## Sus scrofa N-acylethanolamine acid amidase (NAAA)

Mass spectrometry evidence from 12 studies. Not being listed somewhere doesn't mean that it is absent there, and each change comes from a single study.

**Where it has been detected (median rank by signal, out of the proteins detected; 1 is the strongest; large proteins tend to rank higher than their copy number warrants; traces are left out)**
* kidney [rank 770 of 3300 (1 study)]
* lung [rank 1400 of 6100 (1 study)]
* lung lower lobe [rank 1600 of 3200 (1 study)]
* lung [rank 2100 of 4600 (1 study)]
* pancreas [rank 2700 of 6900 (1 study)]
* lung upper lobe [rank 1900 of 2900 (1 study)]
* liver [rank 2800 of 5600 (1 study)]
* cecum [rank 2300 of 3500 (1 study)]
* right atrium [rank 2900 of 5200 (1 study)]
* proximal colon [rank 2400 of 3500 (1 study)]
* pituitary gland [rank 3300 of 6400 (1 study)]
* endometrium [rank 3300 of 5100 (1 study)]
* caudate nucleus [rank 3400 of 5100 (1 study)]
* left ventricle [rank 3400 of 5000 (1 study)]
* left atrium [rank 3500 of 5200 (1 study)]
* anterior pituitary cells [rank 4300 of 6400 (1 study)]

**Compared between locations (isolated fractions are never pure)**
* jejunum vs proximal colon [gastrointestinal mucus of adult pig]: 1.5× lower (n=3)